== Danio rerio zgc:56235 (Non-selective voltage-gated ion channel VDAC3) ==

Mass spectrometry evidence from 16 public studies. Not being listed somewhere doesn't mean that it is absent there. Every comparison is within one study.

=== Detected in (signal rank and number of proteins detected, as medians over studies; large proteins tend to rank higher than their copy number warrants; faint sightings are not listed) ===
* heart ventricle | rank 74 of 440 (1 study)
* larval trunk | rank 310 of 5700 (1 study)
* heart | rank 190 of 1200 (1 study)
* heart atrium | rank 240 of 830 (1 study)
* embryo | rank 530 of 3800 (3 studies, 490 to 1800)
* eye | rank 380 of 1700 (2 studies, 350 to 420)
* tectum and habenula | rank 260 of 720 (1 study)
* PAC2 cells | rank 890 of 6400 (1 study)
* larva | rank 880 of 3700 (2 studies, 770 to 980)
* sperm | rank 1200 of 4700 (1 study)
* liver | rank 1800 of 5200 (1 study)

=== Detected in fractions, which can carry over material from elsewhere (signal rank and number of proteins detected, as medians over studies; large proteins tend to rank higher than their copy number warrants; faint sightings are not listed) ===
* heart ventricle, decellularized extracellular matrix | rank 52 of 360 (1 study)
* heart ventricle, half-decellularized extracellular matrix | rank 61 of 370 (1 study)
* skeletal muscle, mitochondria | rank 220 of 1100 (1 study)

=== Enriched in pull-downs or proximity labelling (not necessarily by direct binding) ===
* ventricles of adult zebrafish hearts; fully decellularized vs native whole ventricles: 1.7-fold (n=3)
* BONCAT (DBCO-agarose click) pull-downs from whole zebrafish larvae; AHA-labeled (4 mM, 48 h) vs unlabeled control: 3.3-fold (n=3)